**Pleckstrin homology domain containing A5 (PLEKHA5), Gallus gallus**

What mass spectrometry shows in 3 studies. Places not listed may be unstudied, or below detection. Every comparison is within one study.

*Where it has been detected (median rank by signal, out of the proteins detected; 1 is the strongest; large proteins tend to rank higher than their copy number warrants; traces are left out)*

liver | #1000 of 5300 (1 study)
bursa of Fabricius (Gallus gallus with Reticuloendotheliosis virus) | #2300 of 5600 (1 study)
brain | #2500 of 6300 (1 study)